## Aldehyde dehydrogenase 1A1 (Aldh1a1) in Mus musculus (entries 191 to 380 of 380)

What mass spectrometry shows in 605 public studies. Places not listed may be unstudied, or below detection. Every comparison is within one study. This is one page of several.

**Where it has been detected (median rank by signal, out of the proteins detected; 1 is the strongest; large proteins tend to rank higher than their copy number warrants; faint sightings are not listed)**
- splenic red pulp macrophages	no. 4200 of 6400 (1 study)
- spinal cord macrophages	no. 4900 of 8400 (1 study)
- kidney tubules	no. 4600 of 6600 (1 study)
- kidney glomerulus	no. 5500 of 8800 (1 study)
- glomeruli	no. 6600 of 9700 (1 study)

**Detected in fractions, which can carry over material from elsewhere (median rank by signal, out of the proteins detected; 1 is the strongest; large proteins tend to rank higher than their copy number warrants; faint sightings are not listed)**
- liver, membranes	no. 11 of 3500 (1 study)
- liver, post-nuclear supernatant	no. 12 of 3800 (1 study)
- liver, cytoplasm	no. 22 of 6600 (1 study)
- hepatocytes, culture medium	no. 11 of 1400 (1 study)
- lung, soluble fraction	no. 13 of 1900 (1 study)
- lung, nuclear extract	no. 33 of 7400 (1 study)
- liver, extracellular vesicles	no. 22 of 1400 (1 study)
- bronchoalveolar lavage fluid, extracellular vesicles	no. 9 of 220 (1 study)
- lung, insoluble fraction	no. 30 of 2000 (1 study)
- liver, extracellular matrix	no. 60 of 2800 (1 study)
- liver, nuclear extract	no. 110 of 6500 (1 study)
- small intestine, extracellular vesicles	no. 50 of 900 (1 study)
- lung, integral membranes	no. 85 of 2200 (1 study)
- primary hepatocytes, insoluble fraction	no. 110 of 2200 (1 study)
- lung, extracellular vesicles	no. 140 of 2600 (1 study)
- intestinal organoids, mitochondria	no. 150 of 2700 (1 study)
- lens, cytoskeleton	no. 43 of 200 (1 study)
- striatum synaptosomes, synaptosomes	no. 160 of 2500 (1 study)
- astrocytes, culture medium	no. 190 of 3400 (1 study)
- bone marrow neutrophils, neutrophil extracellular traps (Mus musculus with SFTS virus)	no. 230 of 4200 (1 study)
- blood plasma, extracellular vesicles	no. 150 of 1500 (1 study)
- AML12 cells, extracellular vesicles	no. 62 of 240 (1 study)
- mesothelial cells, cytosol	no. 300 of 4200 (1 study)
- reprogrammed hepatocytes, culture medium	no. 190 of 1700 (1 study)
- primary hepatocytes, culture medium	no. 250 of 2900 (1 study)
- lens, membranes	no. 85 of 330 (1 study)
- liver, nucleus	no. 260 of 2800 (1 study)
- testis, 80S ribosomes	no. 190 of 1400 (1 study)
- brain, synaptic vesicles	no. 290 of 3100 (1 study)
- TKE2 cells, extracellular vesicles	no. 180 of 1200 (1 study)
- striatum, synaptosomes	no. 480 of 7800 (1 study)
- cerebral cortex, synaptoneurosomes	no. 520 of 8600 (1 study)
- liver, mitochondria	no. 280 of 2300 (4 studies, 190 to 620)
- brain and spinal cord, myelin	no. 460 of 4400 (1 study)
- retina, membranes	no. 500 of 4200 (1 study)
- brain microvessels, microvascular fragments	no. 800 of 9100 (1 study)
- striatum, synaptic mitochondria	no. 280 of 1000 (1 study)
- tail tendon, high salt/SDS extract	no. 310 of 1100 (1 study)
- brain endothelial cells, culture medium	no. 460 of 2000 (1 study)
- heart, membranes	no. 780 of 4900 (1 study)
- adipocytes, extracellular vesicles	no. 480 of 1800 (1 study)
- retina outer nuclear layer, outer nuclear layer	no. 670 of 3200 (1 study)
- hippocampus, cytosol	no. 1100 of 7800 (1 study)
- brain, extracellular vesicles	no. 600 of 2100 (1 study)
- brain, membranes	no. 700 of 2800 (2 studies, 330 to 1100)
- brain, mitochondria	no. 700 of 2700 (2 studies, 610 to 790)
- striatum, synaptic membranes	no. 660 of 2400 (1 study)
- gastrocnemius muscle, soluble fraction	no. 950 of 4300 (1 study)
- heart left ventricle, soluble fraction	no. 1100 of 5500 (1 study)
- synaptosomes	no. 840 of 3000 (1 study)
- hepatic stellate cells, cytosol	no. 890 of 3100 (1 study)
- skeletal muscle, soluble fraction	no. 910 of 3100 (1 study)
- cerebral cortex, cytosol	no. 1500 of 8200 (1 study)
- spinal cord, insoluble fraction	no. 1000 of 3800 (1 study)
- cerebral cortex, synaptosomes	no. 1600 of 6400 (2 studies, 1300 to 1800)
- gonadal white adipocytes, culture medium	no. 1600 of 6900 (1 study)
- hippocampus, synaptosomes	no. 1800 of 6400 (2 studies, 1400 to 2200)

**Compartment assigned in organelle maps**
- cytoplasm	liver

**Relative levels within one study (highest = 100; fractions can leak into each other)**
- right atrium 100, left atrium 75, left ventricle 48, right ventricle 45
- liver 100, lung 82, skeletal muscle 30, heart 29, down to telencephalon 22
- liver 100, brain 8, kidney 3
- intestinal villus 100, intestinal smooth muscle 62, intestinal crypt (Paneth cell-enriched) 8
- lung 100, kidney 1, spleen 1
- microglia 100, cultured microglia 3
- cerebellum 100, hippocampus 45, cerebral cortex 39
- liver 100, kidney 10, brain 9
- liver 100, lung 93, stomach 25, gonadal adipose tissue 21, down to kidney 3
- cerebellum 100, tectum 48, striatum 45, frontal cortex 29, down to hippocampus 14
- fractions of 4T1 cells: motile vesicles 100, blebbisomes 39, 2800 g pellet 33, large extracellular vesicles 8, down to small extracellular vesicles 6

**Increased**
- mouse 661W photoreceptor-derived cells | 50 uM H2O2 for 12 h vs untreated | 1.5× (n=3)
- secreted proteins in concentrated culture supernatant of mouse 9091 pancreatic cancer cells | trametinib plus nintedanib (3 days) vs untreated | 5.2× (n=3)
- secreted proteins in concentrated culture supernatant of mouse 9091 pancreatic cancer cells | trametinib plus nintedanib (7 days) vs untreated | 3.8× (n=3)
- blood plasma of C57BL/6J wild-type mice | Candida albicans infection vs naive, in wild-type mice | 3.7× (n=6)
- blood plasma of 8-week-old C57BL/6J wild-type mice | yeast infection (72 h) vs naive, in wild-type mice | 3.6× (n=6)
- blood plasma of C57BL/6 (Black) mice | 5 days after Trypanosoma brucei brucei infection vs before infection, in control Black mice | 6× (n=4)
- blood plasma of haptoglobin-knockout mice | 5 days after Trypanosoma brucei brucei infection vs before infection, in haptoglobin-knockout mice | 9.3× (n=4)
- serum of mice | H. pylori gavage (4 weeks) vs water gavage | 1.9× (n=6)
- brain of C57BL/6J mice | 4 weeks vs 1 week of age | 5.3× (n=9)
- cecum of adult female C57BL/6J mice | germ-free vs conventional microbiota | 2.7× (n=7)
- heart tissue of mice | heterozygous Chchd10 mutant knock-in vs wild type | 1.9× (n=4)
- hearts of mice | AAV wild-type Rbm20 vs PBS, in wild-type mice | 1.6× (n=4)
- mouse small intestinal organoids grown in culture | hymeglusin vs untreated control | 1.9× (n=3)
- mini-gut organoids grown from mouse Lgr5+ intestinal stem cells in Matrigel | differentiated enterocyte-like state (Wnt inhibition with IWP-2) vs crypt-like state (Wnt stimulation with CHIR99021) | 36× (n=3)
- mini-gut organoids grown in Matrigel from mouse Lgr5+ intestinal stem cells | differentiated (Wnt inhibition, IWP-2) vs crypt-like (Wnt stimulation, CHIR99021) | 37× (n=3)
- kidney of adult male C57Bl6 mice | 30% caloric restriction vs ad libitum feeding, both with vehicle | 2.2× (n=5)
- kidney of C57BL/6J mice | 4 weeks vs 1 week of age | 1.5× (n=10)
- kidney of male mice | methionine-deprived diet vs control diet, both after ischemia-reperfusion injury | 1.5× (n=3)
- Slc33a1 knockout KPK mouse lung cancer cells | Slc33a1 knockout with empty vector vs Slc33a1 cDNA add-back | 1.9× (n=3)
- whole lenses of postnatal day 1 C57BL/6J mice vs whole lenses of embryonic day 15.5 C57BL/6J mice | postnatal day 1 vs embryonic day 15.5, wild type | 1.5× (n=3)
- Lin-negative leukemia stem cells sorted from spleens of leukemic mice | Slc6a6 (TauT) knockout vs wild type | 5.4× (n=5)
- liver of male C57BL/6 mice | NPLC0393 vs no NPLC0393, both with CCl4 | 1.3× (n=3)
- liver of adult Nr3c1 fl/fl mice | hepatocyte GR knockout vs GFP control, fed at zeitgeber time 14 | 1.6× (n=5)
- liver of adult Nr3c1 fl/fl mice | hepatocyte GR knockout vs GFP control, fed at zeitgeber time 18 | 1.5× (n=6)
- liver of C57BL/6J mice | 4 weeks vs 1 week of age | 130× (n=10)
- liver of adult male B6129SF1/J mice | Western diet with sugar water vs low-fat control diet | 3.2× (n=10)
- cytoplasmic fraction of livers from 3-month-old C57BL/6 mice | hepatocyte-specific Atg7 knockout vs control | 1.6×
- distant normal liver tissue of mice with hepatocellular carcinoma | HCC recurrence vs no recurrence | 1.7× (n=7)
- mouse MH22a hepatoma cells | tirapazamine-resistant subline (kept in 5 µM tirapazamine) vs parental line | 5× (n=3)
- neural retina of mice | AdipoR1 knockout vs wild type | 1.7× (n=6)
- retinas of young adult C57BL/6J mice raised in the dark until P28 then in cyclic light | rd10 retinal degeneration vs wild type | 1.8× (n=6)
- sorted male germ cells from mouse testis | round spermatids vs late diplotene spermatocytes | 4× (n=3)
- back skin of mice | old vs young | 1.4× (n=4)
- small intestinal crypts of young mice | dietary restriction vs ad libitum feeding | 2.7× (n=4)
- sorted male germ cells from mouse testis | early diplotene vs late pachytene spermatocytes | 1.9× (n=3)
- testes of adult mice | Mov10l1 conditional knockout vs littermate control | 1.7× (n=5)
- testis of six-week-old male C57 mice | NHWD870 (4 mg/kg, 3 weeks) vs untreated | 1.6× (n=3)

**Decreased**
- conditioned medium of lethally irradiated mouse 3T3-J2 fibroblast feeder cells | low-quality vs standard-quality feeder layer, medium at 16 h | 8× (n=3)
- adipocyte-derived extracellular vesicles from epididymal white adipose tissue of male C57BL/6J mice, isolated by ultracentrifugation | obese vs lean mice, ultracentrifugation-isolated AdEVs | 3.2× (n=4)
- adipocyte-derived extracellular vesicles from epididymal white adipose tissue of male C57BL/6J mice, isolated by size-exclusion chromatography | obese vs lean mice, SEC-isolated AdEVs | 1.9× (n=4)
- aorta of Ldlr-deficient mice | high-fat diet vs regular chow diet, 6 months | 1.7× (n=4)
- blood serum of adult male C57BL/6JCrl mice | adenine-induced chronic kidney disease vs control diet, both vehicle-treated | 1.7× (n=5)
- brain of mice | aged vs postnatal day 25 | 5× (n=3)
- bronchoalveolar lavage fluid of mice after intratracheal instillation | carbon black (162 µg, day 1) vs vehicle control | 3.3× (n=3)
- bronchoalveolar lavage fluid of mice | LPS (48 h) vs unchallenged, wild type mice | 6.8×
- bronchoalveolar lavage fluid of mice | LPS (48 h) vs unchallenged, mannose receptor knockout mice | 7.1×
- cerebellum of 10-day-old mice | Pex2 knockout vs control | 2.1× (n=5)
- decellularized extracellular matrix of colon from mice | DSS colitis day 10 vs healthy | 2.4× (n=5)
- decellularized extracellular matrix of colon from mice | DSS colitis day 38 vs healthy | 2.8× (n=5)
- decellularized extracellular matrix of colon from mice | DSS colitis day 80 vs healthy | 2.6× (n=5)
- EpCAM+ colonic epithelial cells sorted from distal colon of C57BL/6 mice | wild-type C. rodentium-attached cells (6 dpi) vs uninfected | 2.2× (n=3)
- EpCAM+ colonic epithelial cells sorted from distal colon of C57BL/6 mice | CRM12 C. rodentium-attached cells (6 dpi) vs uninfected | 2.2× (n=3)
- duodenum of adult MCPT5Cre x ST2f/f mast cell ST2 conditional knockout mice | Hpb infection (day 14) vs naive, in mast cell ST2 cKO mice | 1.8× (n=4)
- epididymal visceral white adipose tissue of mice | 4 weeks high-fat diet then 4 weeks chow vs 8 weeks regular chow | 1.7× (n=5)
- gastrocnemius muscle of adult male mice | muscle-specific Taz knockout vs wild type, both on high-fat diet with fish oil | 1.6× (n=4)
- conditioned medium (secretome) of cultured wild-type mouse hepatocytes | TGFB1 vs untreated, in wild-type hepatocytes | 3.1× (n=4)
- conditioned medium (secretome) of cultured c-Rel knockout mouse hepatocytes | TGFB1 vs untreated, in c-Rel knockout hepatocytes | 1.7× (n=4)
- organotypic hippocampal slice cultures from C57BL/6 mouse pups | Sindbis-eGFP vector (72 h) vs PBS injection | 2.7× (n=6)
- intestinal epithelial cells isolated from the colon of mice | wild-type Citrobacter rodentium infection vs uninfected | 1.7× (n=2)
- mitochondria isolated from liver of adult C3H/HeJ mice | DEN-induced tumor vs saline-treated liver | 4.4× (n=8)
- mitochondria isolated from liver of adult C3H/HeJ mice | DEN-induced tumor vs nontumor tissue of DEN-treated mice | 3.7× (n=9)
- liver of C57BL/6N-background mice | Apc/Smad4 intestinal cancer cachexia vs wild-type littermates, females | 2.6× (n=2)
- liver of C57BL/6N-background mice | Apc/Smad4 intestinal cancer cachexia vs wild-type littermates, males | 2.6× (n=2)
- liver of BALB/c nude mice | SEKI melanoma xenograft cachexia vs tumour-free controls, females | 2.1× (n=2)
- liver of BALB/c nude mice | SEKI melanoma xenograft cachexia vs tumour-free controls, males | 1.9× (n=2)
- liver of male C57BL/6 mice | CCl4 vs olive oil control | 1.7× (n=3)
- liver of LAP-tTA/tetO-MYC mice | MYC-driven hepatocellular carcinoma (MYC on) vs normal liver (MYC off) | 25× (n=9)
- livers of adult female mice after 24 h fasting | hepatocyte Tsc1 knockout vs wild type | 1.5× (n=4)
- liver of mice | liver-specific Lonp1 knockout vs wild type | 1.7× (n=3)
- liver of mice | long-acting glucagon analogue vs vehicle, chow diet | 2.2× (n=4)
- lung tissue of mice | bleomycin-induced fibrosis at day 28 vs healthy day 0 | 1.8× (n=4)
- lung tissue of mice | bleomycin vs saline, in Vcan heterozygous mice | 2× (n=3)
- lung of adult C57BL/6J mice | bleomycin (21 days) vs PBS, in wild type | 1.5× (n=3)
- cultured NG2-positive pericytes from mouse skin | siRNA knockdown vs negative control siRNA | 1.7× (n=3)
- proximal colon of mice | treated vs untreated | 1.9× (n=8)
- tibialis anterior skeletal muscle of adult mice | p300/CBP double knockout (day 5) vs wild type | 1.4× (n=3)
- soleus muscle of adult male C57BL/6J mice | hypergravity (3 g) vs normal gravity (1 g) | 1.8× (n=5)
- striatum of mice | R6/2 vs non-carrier, both with astrocyte-targeted ZFP | 3.1× (n=3)
- subcutaneous white adipose tissue of adult male C57BL/6 mice | high-fat diet vs control diet | 1.6× (n=6)
- visceral white adipose tissue of adult male C57BL/6 mice | high-fat diet vs control diet | 2.1× (n=6)

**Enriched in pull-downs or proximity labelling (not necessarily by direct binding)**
- anti-CerS2 immunoprecipitates from liver of mice | anti-CerS2 immunoprecipitation from wild-type vs CerS2-null liver | 5.2× (n=9)
- streptavidin pull-downs from medial forebrain bundle of adult mice with APEX2 expressed in dopaminergic neurons | APEX2 labeling vs APEX2-negative control | 4.6× (n=4)
- sciatic nerve axoplasm of mice, pulled down with biotinylated RNA | B2 SINE 3' fragment RNA pull-down vs biotin-only pull-down | 2.5× (n=3)
- streptavidin pull-downs from striatum of adult mice with APEX2 expressed in dopaminergic neurons | APEX2 labeling vs APEX2-negative control | 19× (n=4)
- streptavidin pull-downs of APEX2-biotinylated proteins from the striatum of adult mice with Anxa1-Cre-targeted dopamine axons | Anxa1-Cre APEX2 pull-down vs Cre-negative control, Lrrk2 G2019S vehicle | 57× (n=3)
- streptavidin pull-downs of APEX2-biotinylated proteins from the substantia nigra pars compacta of adult mice with Anxa1-Cre-targeted dopamine neurons | Anxa1-Cre APEX2 pull-down vs Cre-negative control, Lrrk2 G2019S vehicle | 7.4× (n=3)

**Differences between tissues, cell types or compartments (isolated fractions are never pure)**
- extracellular vesicles from mouse 4T1 breast cancer cells | MoVes vs small EVs | 14× higher (n=3)
- extracellular vesicles from mouse 4T1 breast cancer cells | MoVes vs large EVs | 11× higher (n=3)
- Mus musculus | isolated brain endothelial cells vs full brain tissue | 1.8× lower (n=4)
- Mus musculus | cerebellum vs frontal cortex | 3.4× higher (n=8)
- Mus musculus | GFP-positive interneurons vs GFP-negative cells, both sham | quantified only in GFP- sham (n=6)
- Mus musculus | cTECs vs mTECs | 1.3× higher (n=3)
- Mus musculus | distal vs proximal colon epithelium | 3× lower (n=4)
- laser-capture microdissected regions of mouse small intestine | crypt region (Paneth cell-enriched) vs villi | 12× lower (n=3)
- laser-capture microdissected regions of mouse small intestine | crypt region (Paneth cell-enriched) vs smooth muscle | 6.8× lower (n=3)
- Mus musculus | villi vs crypts, both pair-fed | 1.8× higher (n=7)
- Mus musculus ribosomes | kidney vs liver | quantified only in Liver (n=4)
- Mus musculus | kidney vs brain | 2.8× lower (n=2)
- Mus musculus nuclear extract | kidney vs liver, ZT4 | 36× lower (n=3)
- Mus musculus nuclear extract | kidney vs liver, ZT7 | 55× lower (n=3)
- Mus musculus nuclear extract | kidney vs liver, ZT10 | 45× lower (n=3)
- Mus musculus | abscess vs cortex, 4 days post infection | quantified only in Cortex 4 dpi (n=3)
- Mus musculus | Lgr5-high cells vs Lgr5-low cells | 7.1× lower (n=12)
- hepatocytes sorted by CD73 and E-cadherin from mouse liver | lobule layer 8 vs lobule layer 1 | 3.3× lower (n=5)
- Mus musculus | liver vs kidney | 4× higher (n=4)
- Mus musculus | liver vs brain | 13× higher (n=2)
- Mus musculus liver | pericentric heterochromatin vs whole nuclei, liver | 95× lower (n=3)
- Mus musculus | liver vs brain | 11× higher (n=2)
- Mus musculus | lung vs kidney | 1200× higher (n=3)
- Mus musculus nuclear extract | lung vs liver, ZT7 | 2.5× higher (n=3)
- Mus musculus | outer nuclear layer vs photoreceptor segments, in control mice | 2.4× higher (n=6)
- heart tissue of mice | right atrium vs right ventricle | 2.2× higher (n=3)
- Mus musculus | epithelial cell-enriched fraction vs whole jejunum tissue | 1.6× lower (n=9)

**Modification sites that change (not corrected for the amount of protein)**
- K329 ubiquitination (K-ε-GG remnant) (P24549): liver of mice | high-fat diet vs low-fat diet | 2.1× higher (n=5)
- T267 phosphorylation (P24549): quiescent primary lung fibroblasts from mice, grown to confluence in culture | 450 mOsm/l medium vs 350 mOsm/l control, both at 37 °C | 1.5× higher (n=2)
- T267 phosphorylation (P24549): quiescent primary lung fibroblasts from mice, grown to confluence in culture | 32 °C vs 37 °C, both in 350 mOsm/l medium | 1.6× higher (n=2)